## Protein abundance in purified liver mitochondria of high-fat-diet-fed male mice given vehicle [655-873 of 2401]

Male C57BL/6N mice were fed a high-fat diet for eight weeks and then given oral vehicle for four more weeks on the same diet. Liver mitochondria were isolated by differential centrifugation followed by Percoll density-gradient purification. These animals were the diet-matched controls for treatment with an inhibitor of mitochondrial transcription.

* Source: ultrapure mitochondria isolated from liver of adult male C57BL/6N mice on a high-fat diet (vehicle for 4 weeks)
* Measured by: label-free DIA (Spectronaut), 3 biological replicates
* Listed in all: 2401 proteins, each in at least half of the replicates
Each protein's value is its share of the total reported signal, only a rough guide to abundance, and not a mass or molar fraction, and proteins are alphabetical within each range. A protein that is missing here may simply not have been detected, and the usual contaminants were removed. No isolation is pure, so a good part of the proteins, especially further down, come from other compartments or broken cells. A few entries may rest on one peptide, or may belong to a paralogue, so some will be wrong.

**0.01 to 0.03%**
Gene name	Annotated in
Abcb10	mitochondrion
Abcb7	mitochondrion
Abcb8	mitochondrion
Abcd1	peroxisome and mitochondrion
Acox3	peroxisome
Acsl6	mitochondrion and peroxisome
Actn4	nucleus and cytoplasm
Akap1	mitochondrion and endoplasmic reticulum
Akr1a1	cytoplasm and cytosol
Akr1c6	
Aldh1l1	cytoplasm and cytosol
Anp32a	nucleus and cytoplasm
Anxa6	
Ap2a2	cell membrane and membrane
Apob	cytoplasm and secreted
Aqp9	cell membrane and basolateral cell membrane
Asah1	lysosome and secreted
Asl	
Asph	endoplasmic reticulum and sarcoplasmic reticulum membrane
Atp1b1	cell membrane and apical cell membrane
Atp5if1	mitochondrion
Atp6v0d1	membrane and lysosome
Bcap31	endoplasmic reticulum
Bola1	mitochondrion
Bola3	mitochondrion
Cep170/Cep170b	cytoplasm and cytoskeleton
Cers2	endoplasmic reticulum
Ces1e	endoplasmic reticulum and microsome membrane
Chchd2	nucleus and mitochondrion
Cisd2	endoplasmic reticulum and mitochondrion
Clpb	mitochondrion
Cmbl	cytoplasm and cytosol
Coa7	mitochondrion
Colgalt1	endoplasmic reticulum
Coq3	mitochondrion
Coq6	mitochondrion and Golgi
Coq7	mitochondrion
Cox11	mitochondrion
Cox15	mitochondrion
Creg1	secreted
Cryzl2	
Cyp2a4	endoplasmic reticulum and microsome membrane
Cyp2c40	endoplasmic reticulum and microsome membrane
Cyp2c67	
Cyp4f14	endoplasmic reticulum and microsome membrane
Cyp7b1	endoplasmic reticulum and microsome membrane
Cyp8b1	endoplasmic reticulum and microsome membrane
Dcakd	
Dnajb11	endoplasmic reticulum
Dnajc19	mitochondrion
Dnajc3	endoplasmic reticulum
Echdc1	cytoplasm and cytosol
Ecsit	
Emc2	endoplasmic reticulum
Emc7	endoplasmic reticulum
Entpd5	endoplasmic reticulum and secreted
Erap1	endoplasmic reticulum
Erp29	endoplasmic reticulum and melanosome
Etfrf1	mitochondrion
Faf2	cytoplasm and lipid droplet
Fah	
Fau	nucleus and cytoplasm
Fbxo16	
Fis1	mitochondrion and peroxisome
Ftl1	
Fxyd1	cell membrane and sarcolemma
Gadd45gip1	mitochondrion and nucleus
Ggcx	endoplasmic reticulum
Ghitm	mitochondrion
Glul	cytoplasm and cytosol
Gm20390	
Gnmt	cytoplasm
Gpam	mitochondrion
Gsr	mitochondrion and cytoplasm
H1-4	nucleus and chromosome
H2-D1	membrane
H4c1	nucleus and chromosome
Hdhd5	
Hp	secreted
Htatip2	cytoplasm
Htra2	mitochondrion
Iqgap2	
Isca2	mitochondrion
Isoc2b	cytoplasm and nucleus
Lamp1	lysosome and endosome membrane
Lars2	mitochondrion
Magt1	cell membrane and endoplasmic reticulum
Maip1	mitochondrion
Maoa	mitochondrion
Mat1a	
Mbl2	secreted
Mcat	mitochondrion
Mcee	mitochondrion
Mfn2	mitochondrion
Micos13	mitochondrion
Mmaa	mitochondrion and cytoplasm
Mrpl13	mitochondrion
Mrpl17	mitochondrion
Mrpl24	mitochondrion
Mrpl37	mitochondrion
Mrpl38	mitochondrion
Mrpl43	
Mrpl9	mitochondrion
Mrps16	mitochondrion
Mrps2	mitochondrion
Mrps22	mitochondrion
Mrps23	mitochondrion
Mrps30	mitochondrion
Mrps5	mitochondrion
Mtdh	endoplasmic reticulum and nucleus
Mtfp1	mitochondrion
Mug1	secreted
Myh9	cytoplasm and cytoskeleton
Myl6	
Nags	mitochondrion
Naxe	mitochondrion and secreted
Ncln	endoplasmic reticulum
Ndufa1	mitochondrion
Ndufaf1	mitochondrion
Ndufaf2	mitochondrion
Nucb1	Golgi and cytoplasm
Oxsm	mitochondrion
Pafah2	cytoplasm and membrane
Pam16	mitochondrion
Pbld1	
Pcbp1	nucleus and cytoplasm
Pdk2	mitochondrion
Pex1	cytoplasm and cytosol
Pgam5	mitochondrion
Pm20d1	secreted
Pnpla8	endoplasmic reticulum and mitochondrion
Pnpt1	cytoplasm and mitochondrion
Pon3	secreted and extracellular space
Ppbp	
Ppox	mitochondrion
Ppt1	lysosome and secreted
Prdx6	
Preb	endoplasmic reticulum and nucleus
Prxl2a	cytoplasm and secreted
Ptcd3	mitochondrion
Ptges2	Golgi and nucleus
Q8VE95	
Rab10	cytoplasmic vesicle membrane and Golgi
Rab11b	recycling endosome membrane and cytoplasmic vesicle
Rab14	recycling endosome and early endosome membrane
Rab1a	Golgi and endoplasmic reticulum
Rdx	cell membrane and cytoplasm
Rpl10	cytoplasm
Rpl11	nucleus and nucleolus
Rpl14	cytoplasm
Rpl18a	cytoplasm
Rpl21	cytoplasm and cytosol
Rpl27	cytoplasm and cytosol
Rpl30	cytoplasm
Rpl32	cytoplasm
Rpl34	cytoplasm and cytosol
Rpl36a	cytoplasm
Rttn	cytoplasm and cytoskeleton
Sco1	mitochondrion
Sdhc	mitochondrion
Sdhd	mitochondrion
Sec14l2	cytoplasm and nucleus
Sec14l4	
Sec61a1	endoplasmic reticulum
Selenoo	mitochondrion
Serpina3k	
Sfxn2	mitochondrion
Sfxn5	mitochondrion
Shmt1	cytoplasm
Sirt3	mitochondrion and cytoplasm
Sirt5	mitochondrion and cytoplasm
Slc22a28	
Slc25a23	mitochondrion
Slco1a1	basolateral cell membrane
Slco1b2	cell membrane
Slirp	mitochondrion and nucleus
Snd1	cytoplasm and nucleus
Soat2	endoplasmic reticulum
Spcs1	
Spcs2	endoplasmic reticulum
Spcs3	endoplasmic reticulum
Spr	
Srpra	endoplasmic reticulum
Srprb	endoplasmic reticulum
Ssr3	endoplasmic reticulum
Stbd1	preautophagosomal structure membrane and endoplasmic reticulum
Sts	microsome membrane and endoplasmic reticulum
Tha1	
Timm17b	mitochondrion
Timm21	mitochondrion
Tmbim6	endoplasmic reticulum
Tmed5	endoplasmic reticulum and Golgi
Tmed9	endoplasmic reticulum and Golgi
Tmem214	endoplasmic reticulum
Tomm20	mitochondrion
Tomm40	mitochondrion
Trabd	
Tysnd1	peroxisome
Uggt1	endoplasmic reticulum
Ugp2	cytoplasm
Ugt2b35	
Uqcc3	mitochondrion
Uqcc4	mitochondrion
Vkorc1	endoplasmic reticulum
Xpnpep3	mitochondrion and cytoplasm
Yme1l1	mitochondrion
Ywhaz	cytoplasm and melanosome

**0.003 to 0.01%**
Gene name	Annotated in
Apmap	membrane
Bsg	cell membrane and photoreceptor inner segment
Cox20	mitochondrion
Derl1	endoplasmic reticulum
Flad1	cytoplasm
Lyrm4	mitochondrion and nucleus
Mrps27	cytoplasm and mitochondrion
Nudt8	mitochondrion
Sacm1l	endoplasmic reticulum and Golgi
Sec22b	endoplasmic reticulum and Golgi
Slc25a4	mitochondrion and membrane
Tmem109	nucleus and endoplasmic reticulum